## Bos taurus Heme-binding protein 1 (HEBP1)

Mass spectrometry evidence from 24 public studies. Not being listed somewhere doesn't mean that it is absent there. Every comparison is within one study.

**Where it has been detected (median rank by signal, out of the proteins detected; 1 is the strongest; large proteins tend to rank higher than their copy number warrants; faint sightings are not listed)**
  liver  rank 100 of 720 (1 study)
  cumulus cells  rank 190 of 2100 (1 study)
  kidney  rank 320 of 5200 (1 study)
  testis  rank 430 of 4400 (1 study)
  milk somatic cells  rank 360 of 1500 (1 study)
  submandibular gland  rank 520 of 3100 (1 study)
  arcuate nucleus  rank 840 of 4300 (1 study)
  oocytes  rank 310 of 560 (1 study)
  corpus luteum  rank 660 of 1700 (1 study)
  granulosa cells  rank 1200 of 4100 (1 study)
  cerebral cortex  rank 640 of 1200 (1 study)
  anterior pituitary  rank 1200 of 3800 (1 study)
  vitreous humor  rank 770 of 1200 (1 study)
  rumen epithelium  rank 1300 of 3000 (1 study)
  blastocyst  rank 1200 of 2200 (2 studies, 950 to 1500)
  endometrial epithelial cells  rank 1200 of 1700 (1 study)
  myoblasts  rank 2900 of 4800 (1 study)

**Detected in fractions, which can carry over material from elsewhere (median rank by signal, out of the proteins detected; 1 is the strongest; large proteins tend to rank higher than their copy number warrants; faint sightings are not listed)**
  blood serum, filter-retained particles  rank 170 of 1100 (1 study)
  seminal plasma, extracellular vesicles  rank 490 of 1800 (1 study)
  rod outer segments, membranes  rank 770 of 2900 (1 study)

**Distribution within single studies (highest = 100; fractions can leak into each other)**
  ovarian cortex decellularized extracellular matrix 100, ovarian medulla decellularized extracellular matrix 68, oviduct decellularized extracellular matrix 51, endometrium decellularized extracellular matrix 47

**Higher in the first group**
  estrous cycle day 8-12 vs day 5-7 [corpus luteum of German Fleckvieh dairy cows]: 1.6-fold (n=8)
  blastocyst vs 8-12 cell stage [pools of 4 in vivo-developed embryos from Holstein donor cows]: 8.9-fold (n=4)
  heat inactivation after EV depletion vs no heat inactivation [small extracellular vesicles isolated by ultracentrifugation from foetal bovine serum]: 2.9-fold (n=3)